**SAGA-associated factor 29 (Sgf29) in Rattus norvegicus [P0C606]**

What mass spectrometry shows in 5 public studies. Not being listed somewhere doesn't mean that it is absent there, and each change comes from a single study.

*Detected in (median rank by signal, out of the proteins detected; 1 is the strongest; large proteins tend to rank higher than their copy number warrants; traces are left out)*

- testis	no. 1800 of 2900 (1 study)
- INS-1 832/13 cells	no. 2100 of 3200 (1 study)
- spinal cord	no. 3500 of 7100 (1 study)
- INS-1E cells	no. 4700 of 10000 (1 study)

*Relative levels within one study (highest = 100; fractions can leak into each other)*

- fractions of INS-1E cells: membranes 100, whole 47, nucleus 42, cytoplasm 23

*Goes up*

- thapsigargin 200 nM (24 h) vs untreated — rat INS-1E insulinoma cells — 2-fold (n=2)

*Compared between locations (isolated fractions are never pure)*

- cytoplasm vs total lysate — Rattus norvegicus INS-1E cells — 2.9-fold lower (n=3)
- membrane fraction vs total lysate — Rattus norvegicus INS-1E cells — 1.7-fold higher (n=3)